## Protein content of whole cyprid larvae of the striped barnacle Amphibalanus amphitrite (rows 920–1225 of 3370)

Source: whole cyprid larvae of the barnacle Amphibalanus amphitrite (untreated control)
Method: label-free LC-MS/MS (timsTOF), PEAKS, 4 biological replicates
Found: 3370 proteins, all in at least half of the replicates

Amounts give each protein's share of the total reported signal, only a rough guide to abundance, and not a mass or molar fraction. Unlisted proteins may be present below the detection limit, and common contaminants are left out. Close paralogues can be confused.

id,protein_name,abundance (ppm),seen_in
XP_043205861.1,dehydrogenase/reductase SDR family member on chromosome X-like,130,4/4
XP_043218530.1,putative phospholipase B-like 2,130,3/4
XP_043239195.1,larval cuticle protein 65Ag1-like,130,4/4
XP_043208064.1,advillin-like,130,4/4
XP_043202490.1,heat shock protein Hsp-12.2-like isoform X2,130,4/4
XP_043200701.1,glutathione synthetase-like isoform X1,130,4/4
XP_043193065.1,heterogeneous nuclear ribonucleoprotein A1 A2/B1 homolog partial,130,4/4
XP_043190388.1,uncharacterized protein LOC122364251,130,4/4
XP_043230493.1,lysosomal Pro-X carboxypeptidase-like isoform X2,130,4/4
XP_043218729.1,uncharacterized protein LOC122380044,130,3/4
XP_043188614.1,D-2-hydroxyglutarate dehydrogenase mitochondrial-like,130,4/4
XP_043192365.1,uncharacterized protein LOC122365308,130,4/4
XP_043223669.1,argininosuccinate synthase-like,130,4/4
XP_043237674.1,uncharacterized protein LOC122389566 isoform X3,130,4/4
XP_043219866.1,eukaryotic translation initiation factor 5-like,130,4/4
XP_043215799.1,uncharacterized protein LOC122378619,130,4/4
XP_043204338.1,glutamine synthetase-like,130,4/4
XP_043226390.1,probable thiopurine S-methyltransferase,130,4/4
XP_043233471.1,peroxiredoxin prdx-2-like,130,4/4
XP_043209821.1,prohormone-4-like,130,4/4
XP_043197652.1,cleavage and polyadenylation specificity factor subunit 6-like isoform X1,130,4/4
XP_043229400.1,cyclic AMP-responsive element-binding protein 1-like isoform X3,130,3/4
XP_043201134.1,methylglutaconyl-CoA hydratase mitochondrial-like,130,4/4
XP_043210685.1,formimidoyltransferase-cyclodeaminase-like,130,4/4
XP_043219913.1,protein MEMO1-like,130,4/4
XP_043232959.1,cocaine esterase-like,130,4/4
XP_043188925.1,signal peptidase complex subunit 3-like,130,4/4
XP_043244703.1,protein 4.1 homolog isoform X5,130,4/4
XP_043244671.1,uncharacterized protein LOC122393099 isoform X1,130,4/4
XP_043201632.1,probable NADH dehydrogenase [ubiquinone] 1 alpha subcomplex subunit 12,120,4/4
XP_043189814.1,ELAV-like protein 1 isoform X17,120,4/4
XP_043188453.1,protein kinase C-binding protein 1-like isoform X2,120,4/4
XP_043201153.1,glycogen synthase kinase-3 beta-like isoform X2,120,4/4
XP_043226436.1,glycogen synthase kinase-3 beta-like isoform X3,120,4/4
XP_043224020.1,advillin-like,120,4/4
XP_043204056.1,thioredoxin reductase 1 cytoplasmic-like,120,3/4
XP_043200107.1,sorting nexin lst-4-like,120,4/4
XP_043195301.1,nuclear pore glycoprotein p62-like isoform X1,120,4/4
XP_043219703.1,arginine--tRNA ligase cytoplasmic-like isoform X3,120,4/4
XP_043199007.1,3-hydroxyisobutyrate dehydrogenase mitochondrial-like isoform X2,120,4/4
XP_043235413.1,signal recognition particle subunit SRP68-like isoform X3,120,4/4
XP_043188645.1,histone deacetylase 1-like,120,3/4
XP_043207233.1,prostamide/prostaglandin F synthase-like,120,4/4
XP_043238339.1,corticosteroid-binding globulin-like,120,4/4
XP_043210792.1,prefoldin subunit 4-like,120,4/4
XP_043224751.1,neprilysin-2-like isoform X4,120,4/4
XP_043215087.1,lipoamide acyltransferase component of branched-chain alpha-keto acid dehydrogenase complex mitochondrial-like isoform X1,120,4/4
XP_043201206.1,alpha-actinin sarcomeric isoform X1,120,4/4
XP_043246793.1,thioredoxin domain-containing protein 5 homolog,120,4/4
XP_043216508.1,peptidyl-prolyl cis-trans isomerase A2-like isoform X3,120,4/4
XP_043231920.1,uncharacterized protein LOC122386624,120,4/4
XP_043236524.1,3-hydroxyacyl-CoA dehydrogenase type-2-like,120,4/4
XP_043194528.1,3-hydroxyacyl-CoA dehydrogenase type-2-like,120,3/4
XP_043214016.1,laminin subunit gamma-1-like,120,4/4
XP_043191091.1,epsin-1-like isoform X3,120,3/4
XP_043189368.1,protein SET-like isoform X3,120,4/4
XP_043198557.1,alanine--tRNA ligase cytoplasmic-like,120,4/4
XP_043195841.1,heavy metal-associated isoprenylated plant protein 7-like,120,4/4
XP_043239702.1,S-phase kinase-associated protein 1,120,3/4
XP_043236857.1,innexin inx1-like,120,4/4
XP_043205750.1,delta(3 5)-Delta(2 4)-dienoyl-CoA isomerase mitochondrial-like,120,4/4
XP_043217867.1,6-phosphogluconolactonase-like,110,4/4
XP_043241402.1,myosin heavy chain muscle-like isoform X25,110,2/4
XP_043241406.1,myosin heavy chain muscle-like isoform X28,110,2/4
XP_043241410.1,myosin heavy chain muscle-like isoform X32,110,2/4
XP_043241408.1,myosin heavy chain muscle-like isoform X30,110,2/4
XP_043241416.1,myosin heavy chain muscle-like isoform X37,110,2/4
XP_043241422.1,myosin heavy chain muscle-like isoform X43,110,2/4
XP_043241411.1,myosin heavy chain muscle-like isoform X33,110,2/4
XP_043246278.1,ras-related protein Rab-1A,110,4/4
XP_043238351.1,protein arginine N-methyltransferase 1-like isoform X2,110,4/4
XP_043229655.1,synaptic functional regulator FMR1-like,110,4/4
XP_043202018.1,calcium-transporting ATPase sarcoplasmic/endoplasmic reticulum type-like isoform X6,110,3/4
XP_043206531.1,dipeptidyl peptidase 1-like,110,4/4
XP_043206056.1,serpin B4-like,110,3/4
XP_043206651.1,serpin B4-like,110,4/4
XP_043203138.1,tubulin alpha-8 chain-like partial,110,4/4
XP_043227579.1,26S proteasome non-ATPase regulatory subunit 8-like,110,4/4
XP_043235394.1,SH3 domain-binding glutamic acid-rich protein-like isoform X2,110,4/4
XP_043219343.1,dnaJ homolog subfamily C member 3-like,110,4/4
XP_043243664.1,S-adenosylmethionine synthase-like isoform X2,110,4/4
XP_043246064.1,ras suppressor protein 1-like,110,4/4
XP_043198181.1,coactosin-like protein,110,4/4
XP_043210703.1,NADH dehydrogenase [ubiquinone] 1 beta subcomplex subunit 4-like,110,4/4
XP_043193942.1,calumenin-like,110,4/4
XP_043223213.1,nuclear pore membrane glycoprotein 210-like,110,4/4
XP_043246304.1,dolichol-phosphate mannosyltransferase subunit 1-like,110,4/4
XP_043196867.1,elongin-C-like isoform X1,110,3/4
XP_043222740.1,cathepsin D-like,110,4/4
XP_043195741.1,chitin deacetylase 1-like,110,4/4
XP_043238306.1,glutaredoxin-3-like,110,4/4
XP_043241842.1,larval cuticle protein LCP-17-like,110,3/4
XP_043238799.1,ATP-dependent Clp protease proteolytic subunit mitochondrial-like,110,4/4
XP_043229766.1,leukocyte elastase inhibitor-like,110,4/4
XP_043193126.1,eukaryotic translation initiation factor 3 subunit G-like,110,4/4
XP_043240955.1,reticulon-4-interacting protein 1 homolog mitochondrial-like,110,4/4
XP_043196584.1,3-hydroxyanthranilate 3 4-dioxygenase-like,110,4/4
XP_043208736.1,U2 small nuclear ribonucleoprotein A'-like,110,4/4
XP_043240112.1,NPC intracellular cholesterol transporter 2-like isoform X2,110,4/4
XP_043228702.1,hydroxyacid-oxoacid transhydrogenase mitochondrial-like,110,4/4
XP_043201556.1,C-factor-like isoform X2,110,4/4
XP_043232578.1,keratin-associated protein 19-2-like,110,4/4
XP_043200600.1,uncharacterized protein LOC122369730,110,4/4
XP_043203559.1,uncharacterized protein LOC122371128,100,4/4
XP_043211837.1,ubiquitin-conjugating enzyme E2-22 kDa-like,100,4/4
XP_043188967.1,venom serine protease 34-like,100,4/4
XP_043208648.1,protein O-GlcNAcase-like isoform X2,100,4/4
XP_043210021.1,myosin regulatory light chain sqh-like isoform X2,100,4/4
XP_043220080.1,blastula protease 10-like,100,4/4
XP_043203001.1,3-hydroxyisobutyryl-CoA hydrolase mitochondrial-like isoform X2,100,4/4
XP_043189674.1,splicing factor U2AF 50 kDa subunit-like,100,4/4
XP_043221304.1,alkaline phosphatase-like,100,2/4
XP_043210433.1,lambda-crystallin homolog partial,100,4/4
XP_043221654.1,cuticle protein 19.8-like isoform X2,100,4/4
XP_043218212.1,larval cuticle protein 1-like,100,2/4
XP_043206122.1,glyoxylate reductase/hydroxypyruvate reductase-like,100,4/4
XP_043196923.1,peroxidase-like isoform X1,100,4/4
XP_043245228.1,GDP-L-fucose synthase-like,100,4/4
XP_043233287.1,estradiol 17-beta-dehydrogenase 8-like,100,4/4
XP_043212536.1,cleavage stimulation factor subunit 2-like,100,4/4
XP_043220152.1,adenylosuccinate synthetase-like partial,100,4/4
XP_043241961.1,eukaryotic translation initiation factor 3 subunit J-like,100,3/4
XP_043239024.1,cleavage and polyadenylation specificity factor subunit 6-like,100,4/4
XP_043220454.1,larval cuticle protein A1A-like,100,4/4
XP_043191908.1,metastasis-associated protein MTA3-like,100,4/4
XP_043211476.1,m7GpppX diphosphatase-like isoform X1,100,4/4
XP_043213229.1,juvenile hormone esterase-like,100,4/4
XP_043194118.1,tudor domain-containing 6-like,99,4/4
XP_043197894.1,SWI/SNF complex subunit SMARCC2-like,99,4/4
XP_043209835.1,troponin I-like isoform X10,99,4/4
XP_043238025.1,troponin I-like isoform X7,99,4/4
XP_043237086.1,esterase FE4-like,99,4/4
XP_043221704.1,cytosol aminopeptidase-like isoform X2,99,4/4
XP_043212519.1,trypsin-1-like,99,4/4
XP_043219706.1,ubiquitin-like modifier-activating enzyme 5 isoform X1,98,3/4
XP_043237481.1,integrin-linked protein kinase homolog pat-4-like,98,4/4
XP_043230752.1,microsomal triglyceride transfer protein large subunit-like isoform X2,98,4/4
XP_043218784.1,enoyl-CoA hydratase mitochondrial-like,98,4/4
XP_043236960.1,myosin light chain 1-like isoform X1,98,4/4
XP_043205911.1,splicing factor 3B subunit 2-like isoform X1,98,4/4
XP_043209664.1,3'(2') 5'-bisphosphate nucleotidase 1-like isoform X2,97,4/4
XP_043197801.1,dynein light chain 2 cytoplasmic,97,4/4
XP_043196926.1,peroxidase-like isoform X3,97,3/4
XP_043212083.1,mitotic checkpoint protein BUB3-like isoform X3,96,4/4
XP_043200883.1,ATP-dependent 6-phosphofructokinase-like isoform X6,96,4/4
XP_043209406.1,flotillin-2-like isoform X2,95,4/4
XP_043197197.1,ATP-dependent zinc metalloprotease YME1L-like,95,4/4
XP_043213777.1,replication protein A 32 kDa subunit-like,95,4/4
XP_043234195.1,proteasome activator complex subunit 3-like,95,4/4
XP_043205516.1,eukaryotic translation initiation factor 3 subunit K-like,95,2/4
XP_043203528.1,protein farnesyltransferase subunit beta-like isoform X2,95,4/4
XP_043219899.1,tensin-1-like isoform X16,94,4/4
XP_043239927.1,WD repeat-containing protein 61-like,94,4/4
XP_043219598.1,26S proteasome non-ATPase regulatory subunit 13-like isoform X4,94,4/4
XP_043211633.1,proclotting enzyme-like isoform X8,94,4/4
XP_043197337.1,small nuclear ribonucleoprotein Sm D3-like,94,4/4
XP_043229185.1,la-related protein 1B-like isoform X1,94,4/4
XP_043232892.1,maleylacetoacetate isomerase-like isoform X2,94,4/4
XP_043190742.1,activating signal cointegrator 1 complex subunit 2 homolog,93,4/4
XP_043198885.1,calcium/calmodulin-dependent protein kinase type 1-like isoform X1,93,2/4
XP_043209562.1,hemocyte protein-glutamine gamma-glutamyltransferase-like isoform X1,93,3/4
XP_043216887.1,NADH dehydrogenase [ubiquinone] 1 alpha subcomplex subunit 5-like isoform X2,92,3/4
XP_043208079.1,ornithine aminotransferase mitochondrial-like,92,4/4
XP_043214759.1,troponin T-like isoform X14,92,4/4
XP_043193907.1,dual specificity mitogen-activated protein kinase kinase dSOR1-like isoform X2,92,4/4
XP_043246690.1,abscisic-aldehyde oxidase-like,92,4/4
XP_043219718.1,signal recognition particle receptor subunit beta-like,92,4/4
XP_043190037.1,N-alpha-acetyltransferase daf-31-like,92,4/4
XP_043205401.1,larval cuticle protein 65Ag1-like,91,4/4
XP_043199301.1,60S ribosomal protein L23,91,4/4
XP_043243689.1,tumor protein D54-like isoform X3,91,4/4
XP_043207193.1,guanine nucleotide-binding protein G(I)/G(S)/G(T) subunit beta-1 isoform X1,91,4/4
XP_043214015.1,ADP-ribosylation factor GTPase-activating protein 1-like,91,4/4
XP_043209946.1,hexokinase type 2-like isoform X3,91,4/4
XP_043245829.1,zygotic DNA replication licensing factor mcm3-like,91,4/4
XP_043208634.1,zinc finger CCCH domain-containing protein 15 homolog,91,4/4
XP_043200308.1,fasciclin-1-like,91,4/4
XP_043216162.1,cartilage oligomeric matrix protein-like,90,4/4
XP_043220050.1,cartilage oligomeric matrix protein-like isoform X4,90,4/4
XP_043213818.1,proteasome inhibitor PI31 subunit-like,90,4/4
XP_043220081.1,ubiquitin-associated protein 2-like,90,3/4
XP_043217061.1,activator of 90 kDa heat shock protein ATPase homolog 1-like,90,4/4
XP_043216250.1,phenylalanine--tRNA ligase alpha subunit-like,90,3/4
XP_043224079.1,protein lin-7 homolog C-like,89,4/4
XP_043235633.1,inactive selenide water dikinase-like protein isoform X1,89,4/4
XP_043200891.1,ferritin-1 chloroplastic-like,89,3/4
XP_043233432.1,ras-like protein 2,89,4/4
XP_043213350.1,ribosomal protein S6 kinase beta-1-like,89,4/4
XP_043217377.1,methylmalonyl-CoA epimerase mitochondrial-like,88,4/4
XP_043216246.1,small nuclear ribonucleoprotein G-like,88,4/4
XP_043197159.1,calcineurin subunit B type 2 isoform X1,88,4/4
XP_043188414.1,protein PBDC1-like,88,4/4
XP_043212828.1,propionyl-CoA carboxylase alpha chain mitochondrial-like,88,4/4
XP_043214899.1,transcription elongation factor S-II-like,88,4/4
XP_043213840.1,translocon-associated protein subunit beta-like isoform X2,88,4/4
XP_043200885.1,syntenin-1-like,87,4/4
XP_043212281.1,uncharacterized protein LOC122376467 partial,87,2/4
XP_043231252.1,inositol monophosphatase 1-like isoform X2,87,4/4
XP_043229652.1,mitochondrial enolase superfamily member 1-like,87,4/4
XP_043222424.1,NADH-cytochrome b5 reductase 3-like,87,3/4
XP_043202876.1,uncharacterized protein LOC122370949,86,4/4
XP_043218889.1,ubiquitin-conjugating enzyme E2 N,86,3/4
XP_043239232.1,ubiquitin-conjugating enzyme E2 N isoform X2,86,3/4
XP_043221861.1,116 kDa U5 small nuclear ribonucleoprotein component-like isoform X2,86,4/4
XP_043219588.1,uncharacterized protein LOC122380475,86,3/4
XP_043244183.1,2-hydroxy-3-oxopropionate reductase-like,86,4/4
XP_043233223.1,protein disulfide-isomerase-like partial,85,4/4
XP_043238615.1,mitochondrial-processing peptidase subunit alpha-like,85,4/4
XP_043238599.1,N(G) N(G)-dimethylarginine dimethylaminohydrolase 1-like isoform X2,84,4/4
XP_043192109.1,septin-2-like,84,4/4
XP_043234071.1,acylamino-acid-releasing enzyme-like isoform X3,84,4/4
XP_043230269.1,transcription factor BTF3 homolog 4-like,84,4/4
XP_043207349.1,protein NipSnap-like isoform X1,83,4/4
XP_043197734.1,choline-phosphate cytidylyltransferase B-like isoform X2,83,4/4
XP_043247444.1,protein farnesyltransferase/geranylgeranyltransferase type-1 subunit alpha-like,83,4/4
XP_043202408.1,grpE protein homolog mitochondrial-like,83,4/4
XP_043216980.1,protein disulfide-isomerase A6 homolog isoform X2,83,4/4
XP_043228404.1,RNA-binding protein 24-A-like isoform X4,83,4/4
XP_043235795.1,SAP domain-containing ribonucleoprotein-like,83,4/4
XP_043213248.1,RNA-binding protein 8A-like,82,4/4
XP_043244099.1,electron transfer flavoprotein subunit beta-like,82,4/4
XP_043219234.1,ran GTPase-activating protein 1-like isoform X2,82,4/4
XP_043219227.1,ran GTPase-activating protein 1-like isoform X1,82,3/4
XP_043222127.1,fumarylacetoacetate hydrolase domain-containing protein 2A-like isoform X2,82,4/4
XP_043228227.1,density-regulated protein homolog,82,4/4
XP_043224540.1,acid ceramidase-like,82,4/4
XP_043209924.1,signal transducer and activator of transcription 5B-like isoform X3,82,4/4
XP_043204014.1,DNA replication licensing factor MCM4-like,82,4/4
XP_043243988.1,methyl farnesoate epoxidase-like,82,4/4
XP_043215926.1,uncharacterized protein LOC122378669,82,2/4
XP_043204191.1,proteasomal ubiquitin receptor ADRM1-like isoform X2,82,3/4
XP_043240937.1,2-deoxy-scyllo-inosamine dehydrogenase-like,82,4/4
XP_043225314.1,juvenile hormone esterase-like,82,3/4
XP_043208382.1,cold shock domain-containing protein CG9705-like,82,2/4
XP_043192342.1,5-oxoprolinase-like,81,4/4
XP_043209399.1,isovaleryl-CoA dehydrogenase mitochondrial-like,81,4/4
XP_043237948.1,guanine nucleotide-binding protein G(o) subunit alpha,81,4/4
XP_043205997.1,cell surface glycoprotein 1-like,80,4/4
XP_043224218.1,protein SEC13 homolog isoform X2,80,4/4
XP_043193090.1,host cell factor 2-like isoform X1,80,4/4
XP_043210423.1,methylcrotonoyl-CoA carboxylase subunit alpha mitochondrial-like,80,4/4
XP_043217975.1,phenoloxidase-activating factor 2-like,80,2/4
XP_043215749.1,ubiquitin carboxyl-terminal hydrolase isozyme L3-like,80,2/4
XP_043193691.1,signal recognition particle receptor subunit alpha-like isoform X2,80,4/4
XP_043242910.1,adenosylhomocysteinase-like,80,4/4
XP_043231643.1,transmembrane emp24 domain-containing protein eca-like isoform X1,80,4/4
XP_043210662.1,5-oxoprolinase-like,80,3/4
XP_043227530.1,nidogen-like isoform X2,80,4/4
XP_043244518.1,vinculin-like isoform X1,79,4/4
XP_043204734.1,nucleoside diphosphate kinase B-like,79,4/4
XP_043233565.1,glycine cleavage system H protein-like,79,4/4
XP_043195526.1,ubiquitin-conjugating enzyme E2 G1-like,79,4/4
XP_043191054.1,macro domain-containing protein CT2219-like isoform X5,79,4/4
XP_043204491.1,lactoylglutathione lyase-like,79,4/4
XP_043219698.1,GMP synthase [glutamine-hydrolyzing]-like isoform X2,78,4/4
XP_043235991.1,H/ACA ribonucleoprotein complex subunit 2-like protein isoform X1,78,4/4
XP_043190842.1,UPF0587 protein v1g245604-like isoform X3,78,4/4
XP_043190844.1,UPF0587 protein v1g245604-like isoform X3,78,4/4
XP_043214902.1,protein amalgam-like isoform X2,78,4/4
XP_043203161.1,blastula protease 10-like,78,4/4
XP_043210383.1,transmembrane protease serine 9-like,78,4/4
XP_043191507.1,probable cytosolic oligopeptidase A partial,78,4/4
XP_043211039.1,peptidyl-prolyl cis-trans isomerase A2-like isoform X2,78,4/4
XP_043220595.1,cytosolic 5'-nucleotidase 3-like isoform X4,77,3/4
XP_043247248.1,protein disulfide-isomerase A6 homolog,77,4/4
XP_043193086.1,prostaglandin reductase 1-like,77,4/4
XP_043216797.1,serine hydroxymethyltransferase-like,77,4/4
XP_043213566.1,ubiquitin-associated protein 2-like isoform X2,77,4/4
XP_043247451.1,macrophage mannose receptor 1-like,77,4/4
XP_043204376.1,synapse-associated protein of 47 kDa-like isoform X1,77,4/4
XP_043229693.1,lamina-associated polypeptide 2-like isoform X2,77,4/4
XP_043208997.1,phosducin-like protein 3,77,4/4
XP_043225393.1,glycine--tRNA ligase-like isoform X1,77,4/4
XP_043211723.1,ras GTPase-activating protein-binding protein 2-like partial,77,3/4
XP_043207214.1,uncharacterized protein LOC122373322 isoform X1,77,4/4
XP_043227639.1,alanine--tRNA ligase cytoplasmic-like,77,4/4
XP_043199314.1,glutathione S-transferase Mu 1-like,76,4/4
XP_043197608.1,electron transfer flavoprotein subunit alpha mitochondrial-like,76,4/4
XP_043215648.1,neprilysin-2-like isoform X5,76,3/4
XP_043224758.1,neprilysin-2-like isoform X10,76,3/4
XP_043210655.1,venom serine protease 34-like,76,4/4
XP_043214096.1,V-type proton ATPase 116 kDa subunit a1-like isoform X3,76,4/4
XP_043245034.1,synaptic functional regulator FMR1-like,76,4/4
XP_043225163.1,GMP reductase 1-like,75,4/4
XP_043224229.1,vacuolar protein sorting-associated protein 29-like,75,4/4
XP_043214369.1,ATP-binding cassette sub-family F member 1-like,75,4/4
XP_043221898.1,V-type proton ATPase subunit H-like isoform X2,74,4/4
XP_043217657.1,guanine nucleotide-binding protein subunit gamma-1-like,74,2/4
XP_043234547.1,dihydropteridine reductase-like,74,4/4
XP_043205549.1,COP9 signalosome complex subunit 4-like,74,4/4
XP_043245039.1,dehydrogenase/reductase SDR family member 12-like,74,4/4
XP_043222011.1,protein arginine N-methyltransferase 1-like isoform X2,74,4/4
XP_043217682.1,serine/threonine-protein phosphatase PGAM5 mitochondrial-like,74,4/4
XP_043194271.1,transmembrane emp24 domain-containing protein 7-like isoform X4,74,4/4
XP_043188469.1,lon protease homolog mitochondrial-like isoform X1,74,4/4
XP_043243508.1,polypyrimidine tract-binding protein 2-like isoform X13,73,4/4
XP_043243507.1,polypyrimidine tract-binding protein 2-like isoform X12,73,4/4
XP_043245646.1,larval cuticle protein 65Ag1-like,73,4/4
XP_043208820.1,UDP-N-acetylglucosamine--peptide N-acetylglucosaminyltransferase 110 kDa subunit-like isoform X1,73,4/4
XP_043206729.1,vesicle-trafficking protein SEC22b-B-like partial,73,4/4
XP_043232121.1,nucleobindin-2-like isoform X4,73,4/4
XP_043235229.1,protein TFG-like,73,4/4
XP_043227777.1,glutathione S-transferase theta-1-like,73,4/4
XP_043237056.1,glycine dehydrogenase (decarboxylating) mitochondrial-like,73,4/4
XP_043215682.1,BSD domain-containing protein 1-like isoform X7,73,4/4
XP_043196155.1,long-chain-fatty-acid--CoA ligase ACSBG2-like isoform X1,73,3/4